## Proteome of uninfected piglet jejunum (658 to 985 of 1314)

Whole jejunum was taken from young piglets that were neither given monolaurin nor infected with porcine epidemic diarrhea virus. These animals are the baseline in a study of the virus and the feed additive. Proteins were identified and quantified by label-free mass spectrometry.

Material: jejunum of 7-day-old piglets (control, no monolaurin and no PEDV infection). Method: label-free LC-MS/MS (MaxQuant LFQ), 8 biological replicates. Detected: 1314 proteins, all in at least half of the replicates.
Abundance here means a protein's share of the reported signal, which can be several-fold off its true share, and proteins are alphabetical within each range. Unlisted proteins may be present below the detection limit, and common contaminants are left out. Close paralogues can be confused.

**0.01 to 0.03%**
ABHD6, Monoacylglycerol lipase ABHD6
ACADS, Short-chain specific acyl-CoA dehydrogenase, mitochondrial
ACAT1, Acetyl-CoA acetyltransferase, mitochondrial
ACAT2, Acetyl-CoA acetyltransferase 2
ACE, Angiotensin-converting enzyme
ACTR1A, Alpha-centractin
ALDH5A1, Succinate-semialdehyde dehydrogenase
ALDH7A1, Alpha-aminoadipic semialdehyde dehydrogenase
AP1G1, AP-1 complex subunit gamma
AP2B1, Adaptor related protein complex 2 subunit beta 1
AP2M1, AP-2 complex subunit mu
APOB, Apolipoprotein B
APOC3, Apolipoprotein C-III
ARF6, ADP-ribosylation factor 6
ARL1, ADP-ribosylation factor-like protein 1
ARPC1A, Actin-related protein 2/3 complex subunit
ASNS, Asparagine synthetase [glutamine-hydrolyzing]
ATP1B1, Sodium/potassium-transporting ATPase subunit beta-1
ATP5ME, ATP synthase F(0) complex subunit e, mitochondrial
ATP6V1A, V-type proton ATPase catalytic subunit A
BPI, Bactericidal permeability-increasing protein
BTF3, Transcription factor BTF3
C1H15orf48, Chromosome 1 C15orf48 homolog
CACYBP, Calcyclin-binding protein
CALU, Calumenin
CAMK2D, Calcium/calmodulin-dependent protein kinase type II subunit delta
CAPN2, Calpain-2 catalytic subunit
CAPNS1, Calpain small subunit 1
CD2AP, SH3 domain-containing kinase-binding protein 1
CD47, Leukocyte surface antigen CD47
CDH1, Cadherin-1
CLIC4, Chloride intracellular channel protein
COL6A1, Collagen type VI alpha 1 chain
COL6A2, Collagen alpha-2(VI) chain
COPZ1, Coatomer subunit zeta
CORO1C, Coronin
CORO2A, Coronin
COX5A, Cytochrome c oxidase subunit 5A, mitochondrial
CPT1A, Carnitine O-palmitoyltransferase 1, muscle isoform
CSTB, Cystatin-B
CTNNB1PE=1SV=1, Beta-catenin
CTNND1, Catenin delta 1
CTSB, Cathepsin B
CYC1, Cytochrome c1, heme protein, mitochondrial
DAD1, Dolichyl-diphosphooligosaccharide--protein glycosyltransferase subunit DAD1
DCPS, m7GpppX diphosphatase
DCTN2, Dynactin subunit 2
DDB1, DNA damage-binding protein 1
DNAJA1, DnaJ homolog subfamily A member 1
DNAJA2, DnaJ homolog subfamily A member 2
EIF3F, Eukaryotic translation initiation factor 3 subunit F
EIF3I, Serine-threonine kinase receptor-associated protein
EIF3K, Eukaryotic translation initiation factor 3 subunit K
EIF3L, Eukaryotic translation initiation factor 3 subunit L
EIF3M, Eukaryotic translation initiation factor 3 subunit M
EIF5, Eukaryotic translation initiation factor 5
ELAVL1, ELAV-like protein
EPB41L3, Protein 4.1
EPX, Lactoperoxidase
ESYT1, Extended synaptotagmin 1
ETF1, Eukaryotic peptide chain release factor subunit 1
ETHE1, Persulfide dioxygenase ETHE1, mitochondrial
FAHD2A, Fumarylacetoacetase-like C-terminal domain-containing protein
FARSA, phenylalanine--tRNA ligase
FARSB, Phenylalanine--tRNA ligase beta subunit
FGA, Fibrinogen alpha chain
FGD4, Dynamin-1-like protein
FKBP2, peptidylprolyl isomerase
FUBP1, Far upstream element-binding protein 1
GARS1, Glycine--tRNA ligase
GCN1, Stalled ribosome sensor GCN1
GLRX3, PKC-interacting cousin of thioredoxin
GLS, glutaminase
GPD2, Glycerol-3-phosphate dehydrogenase, mitochondrial
GRPEL1, GrpE protein homolog
H2AC12, Histone H2A
HEXA, Beta-hexosaminidase
HMGCS1, Hydroxymethylglutaryl-CoA synthase
HPRT1, Hypoxanthine-guanine phosphoribosyltransferase
HRG, Histidine-rich glycoprotein
HSD17B11, Estradiol 17-beta-dehydrogenase 11
IDH3G, Isocitrate dehydrogenase [NAD] subunit, mitochondrial
IFI30, Gamma-interferon-inducible-lysosomal thiol reductase
IFI44L, Interferon induced protein 44 like
IFIT3, Interferon-induced protein with tetratricopeptide repeats 1
IPO7, Importin-7
ITIH1, Inter-alpha-trypsin inhibitor heavy chain H1
KHDRBS1, KH RNA binding domain containing, signal transduction associated 1
KTN1, Kinectin 1
LA-DRB-d, HLA class II histocompatibility antigen, DRB1-4 beta chain isoform X2
LETM1, Mitochondrial proton/calcium exchanger protein
LMAN1, Lectin, mannose binding 1
LMAN2, Lectin, mannose binding 2
LOC110255331, Uncharacterized protein
LONP1, Lon protease homolog, mitochondrial
LXN, Latexin
MAGOHB, Mago homolog B, exon junction complex subunit
MANF, Mesencephalic astrocyte-derived neurotrophic factor
MAOA, Amine oxidase [flavin-containing] A
MAOB, Amine oxidase [flavin-containing] B
MARS1, Methionine--tRNA ligase, cytoplasmic
MEP1B, Meprin A subunit
MGST1, Microsomal glutathione S-transferase 1
MPP1, 55 kDa erythrocyte membrane protein
MTAP, S-methyl-5'-thioadenosine phosphorylase
MYO1C, Unconventional myosin-Ic
NANS, N-acetylneuraminate-9-phosphate synthase
NAP1L4, Nucleosome assembly protein 1 like 4
NAPA, NSF attachment protein alpha
NASP, Nuclear autoantigenic sperm protein
NCKAP1, Nck-associated protein 1
NDUFS1, NADH-ubiquinone oxidoreductase 75 kDa subunit, mitochondrial
NME3, Nucleoside diphosphate kinase
NSDHL, Sterol-4-alpha-carboxylate 3-dehydrogenase, decarboxylating
NUCB2, EF-hand domain-containing protein
NUDC, Nuclear migration protein nudC
OLA1, Obg like ATPase 1
OXCT1, Succinyl-CoA:3-ketoacid coenzyme A transferase 1, mitochondrial
PACSIN2, Protein kinase C and casein kinase substrate in neurons 2
PALLD, Palladin
PAPSS2, 3'-phosphoadenosine 5'-phosphosulfate synthase 2
PDCD4, Programmed cell death protein 4
PDHA1, Pyruvate dehydrogenase E1 component subunit alpha, somatic form, mitochondrial
PDHB, Pyruvate dehydrogenase E1 component subunit beta
PDLIM3, PDZ and LIM domain protein 3
PDLIM7, PDZ and LIM domain 7
PHB2, Prohibitin
PITPNA, Phosphatidylinositol transfer protein alpha isoform
PITPNB, Phosphatidylinositol transfer protein beta isoform
PLCB3, 1-phosphatidylinositol 4,5-bisphosphate phosphodiesterase
PMM2, Phosphomannomutase
PNP, Purine nucleoside phosphorylase
PNPT1, Polyribonucleotide nucleotidyltransferase 1, mitochondrial
PPID, Peptidyl-prolyl cis-trans isomerase D
PRKACA, cAMP-dependent protein kinase catalytic subunit alpha
PRKCSH, Glucosidase 2 subunit beta
PRPS2, ribose-phosphate diphosphokinase
PSMB9, Proteasome subunit beta
PSMC1, 26S proteasome regulatory subunit 4
PSMD3, 26S proteasome non-ATPase regulatory subunit 3
RBMX, RNA binding motif protein X-linked
RIGI, Antiviral innate immune response receptor RIG-I
RPL21, Large ribosomal subunit protein eL21
RPS15, Small ribosomal subunit protein uS19
RPS21, Small ribosomal subunit protein eS21
RTRAF, RNA transcription, translation and transport factor protein
SCARB2, Lysosome membrane protein 2
SDHB, Succinate dehydrogenase [ubiquinone] iron-sulfur subunit, mitochondrial
SEC24C, SEC24 homolog C, COPII coat complex component
SEC24D, SEC24 homolog D, COPII coat complex component
SEC61A1, SEC61 translocon subunit alpha 1
SH3GL1, Endophilin-A2
SHMT1, Serine hydroxymethyltransferase
SKP1, S-phase kinase-associated protein 1
SLC12A2, Solute carrier family 12 member 2
SLC3A2, Solute carrier family 3 member 2
SMS, Spermine synthase
SNX12, Sorting nexin 12
SNX2, Sorting nexin-2
SNX6, Sorting nexin
SOAT2, O-acyltransferase
SQOR, Sulfide:quinone oxidoreductase, mitochondrial
SRSF1, Serine/arginine-rich splicing factor 1
SRSF7, Serine/arginine-rich splicing factor 7
STK24, Serine/threonine-protein kinase 24
STOM_tv1, Erythrocyte band 7 integral membrane protein isoform a
STT3A, Dolichyl-diphosphooligosaccharide--protein glycosyltransferase subunit STT3A
SUCLA2, Succinate--CoA ligase [ADP-forming] subunit beta, mitochondrial
TES, Testin
TFG, Trafficking from ER to golgi regulator
TMEM19, Ras-related protein Rab-21
TPD52, Tumor protein D52
TRAP1, Heat shock protein 75 kDa, mitochondrial
TRIM28, Transcription intermediary factor 1-beta
TUBB6, Tubulin beta chain
TWF1, Twinfilin-1
TXNDC17, Thioredoxin domain-containing protein 17
TXNRD1, Thioredoxin reductase 1, cytoplasmic
UBE2I, SUMO-conjugating enzyme UBC9
UBE2M, NEDD8-conjugating enzyme UBC12
UGP2, UTP--glucose-1-phosphate uridylyltransferase
UMPS, Uridine 5'-monophosphate synthase
UQCRC2, Cytochrome b-c1 complex subunit 2, mitochondrial
VAPB, Vesicle-associated membrane protein-associated protein B

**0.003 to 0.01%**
ABHD14B, Putative protein-lysine deacylase ABHD14B
ACOT11, Acyl-coenzyme A thioesterase 11
ADSS2, Adenylosuccinate synthetase isozyme 2
AHCYL1, Adenosylhomocysteinase like 1
AKR1B1, Aldo-keto reductase family 1 member B1
ALDH16A1, Aldehyde dehydrogenase 16 family member A1
AP3D1, AP-3 complex subunit delta-1
APEH, Acylamino-acid-releasing enzyme
ARL8B, ADP ribosylation factor like GTPase 8B
ASAH1, ceramidase
ASPH, Aspartyl/asparaginyl beta-hydroxylase
ATP5MF, ATP synthase F(0) complex subunit f, mitochondrial
ATP6V1B2, Vacuolar proton pump subunit B
BZW2, eIF5-mimic protein 1
C1QBP, Complement component 1 Q subcomponent-binding protein, mitochondrial
CAB39, Calcium-binding protein 39
CAPRIN1, Cell cycle associated protein 1
CASP7, Caspase-3
CCAR2, Cell cycle and apoptosis regulator 2
CD44, CD44 antigen
CLINT1, Clathrin interactor 1
CMPK2, UMP-CMP kinase 2, mitochondrial
CNBP, CCHC-type zinc finger nucleic acid binding protein
CNP, 2',3'-cyclic-nucleotide 3'-phosphodiesterase
COPS4, COP9 signalosome complex subunit 4
CORO7, Coronin
CRYZ, Quinone oxidoreductase
CTBP1, C-terminal-binding protein 1
CTH, Cystathionine gamma-lyase
CTSZ, Cathepsin Z
CYFIP2, Cytoplasmic FMR1-interacting protein
CYP2C301, unspecific monooxygenase
CYP3A29, Cytochrome P450 3A29
DBNL, Drebrin like
DCN, Decorin
DDX6, RNA helicase
DERA, Deoxyribose-phosphate aldolase
DNAJB11, DnaJ homolog subfamily B member 11
DSG2, Desmoglein 2
DYNLL1, Dynein light chain
ECPAS, Proteasome adapter and scaffold protein ECM29
EFTUD2, 116 kDa U5 small nuclear ribonucleoprotein component
EIF1AX, Eukaryotic translation initiation factor 4C
EIF1B, Eukaryotic translation initiation factor 1b
EIF4G2, Eukaryotic translation initiation factor 4 gamma 2
ELOC, Elongin-C
EPS8L2, Epidermal growth factor receptor kinase substrate 8-like protein 2
ERO1A, ERO1-like protein alpha
EWSR1, EWS RNA binding protein 1
FABP3, Fatty acid-binding protein, heart
FADD, FAS-associated death domain protein
FKBP5, peptidylprolyl isomerase
G3BP1, G3BP stress granule assembly factor 1
GART, Trifunctional purine biosynthetic protein adenosine-3
GC, Vitamin D-binding protein
GDPD1, Glycerophosphodiester phosphodiesterase domain containing 1
GIMAP4, GTPase IMAP family member 4
GMPS, GMP synthase [glutamine-hydrolyzing]
GOLPH3, Golgi phosphoprotein 3
GPA33, Cell surface A33 antigen
GSDMD, Gasdermin D
HACD3, Very-long-chain (3R)-3-hydroxyacyl-CoA dehydratase
HKDC1, hexokinase
HNRNPDL, Heterogeneous nuclear ribonucleoprotein D-like
HSDL2, Hydroxysteroid dehydrogenase-like protein 2
IDH3B, Isocitrate dehydrogenase [NAD] subunit, mitochondrial
IFI44, Interferon-induced protein 44
IMPDH2, Inosine-5'-monophosphate dehydrogenase
ITIH4, Inter-alpha-trypsin inhibitor heavy chain 4
KHK, Ketohexokinase
LAMC1, Laminin subunit gamma-1
LGALS9, Galectin
LGMN, Legumain
LIMS1, LIM and senescent cell antigen-like-containing domain protein
LMNB1, Lamin-B1
LOC100156325, Serpin domain-containing protein
LOC100622780, Thymopoietin
MAPK3, Mitogen-activated protein kinase
MATR3, Matrin 3
MCM2, DNA replication licensing factor MCM2
MCM3, DNA replication licensing factor MCM3
MCM7, DNA replication licensing factor MCM7
METAP2, Methionine aminopeptidase 2
MYO6, Unconventional myosin-VI
NCALD, Neurocalcin-delta
NDRG1, N-myc downstream regulated 1
NDUFA10, NADH dehydrogenase [ubiquinone] 1 alpha subcomplex subunit 10, mitochondrial
NONO, Non-POU domain-containing octamer-binding protein
NSF, Vesicle-fusing ATPase
NT5C3A, 5'-nucleotidase
NUMA1, Nuclear mitotic apparatus protein 1
OGN, Mimecan
OSBP, Oxysterol-binding protein
PAK2, non-specific serine/threonine protein kinase
PARP3, Poly [ADP-ribose] polymerase
PCMT1, Protein-L-isoaspartate(D-aspartate) O-methyltransferase
PDCD5, Programmed cell death protein 5
PDIA5, Protein disulfide-isomerase A5
PGLS, 6-phosphogluconolactonase
PGM3, Phosphoacetylglucosamine mutase
PHGDH, D-3-phosphoglycerate dehydrogenase
POSTN, Periostin
PPP1R7, Protein phosphatase 1 regulatory subunit 7
PPP2R2A, Serine/threonine-protein phosphatase 2A 55 kDa regulatory subunit B alpha isoform
PRPF19, Pre-mRNA-processing factor 19
PRPH, Peripherin
PRXL2A, Peroxiredoxin-like 2A
PSMD7, 26S proteasome non-ATPase regulatory subunit 7
PSME3, Proteasome activator complex subunit 3
PTPA, Serine/threonine-protein phosphatase 2A activator
PTPRC, Receptor-type tyrosine-protein phosphatase C
RALA, small monomeric GTPase
RBM39, RNA-binding protein 39
RCC2, Protein RCC2
REEP5, Receptor expression-enhancing protein
RETSAT, All-trans-retinol 13,14-reductase
RPL26, Ribosomal protein L26
RPL36A, Large ribosomal subunit protein eL42
RTN3, Reticulon
RUVBL2, RuvB-like helicase
RYR1, Ryanodine receptor 1
S100A6, Protein S100-A6
SAR1A, Small COPII coat GTPase SAR1A
SCPEP1, Carboxypeptidase
SEC13, Protein SEC13 homolog
SEC61B, SEC61 translocon subunit beta
SEPTIN6, Septin
SF3B3, Splicing factor 3B subunit 3
SH3BGRL, SH3 domain-binding glutamic acid-rich-like protein
SLC5A1, Sodium/glucose cotransporter 1
SLMAP, Sarcolemma associated protein
SNRNP200, U5 small nuclear ribonucleoprotein 200 kDa helicase
SNRPN, Small nuclear ribonucleoprotein-associated protein
SOD3, Superoxide dismutase [Cu-Zn]
SPCS3, Signal peptidase complex subunit 3
SRP54, Signal recognition particle 54 kDa protein
SRP68, Signal recognition particle subunit SRP68
SRP72, Signal recognition particle subunit SRP72
TCEA1, Transcription elongation factor
TGFB1I1, Transforming growth factor beta-1-induced transcript 1 protein
TSN, Translin
U2AF2, Splicing factor U2AF subunit
VASP, Vasodilator-stimulated phosphoprotein
ZYX, Zyxin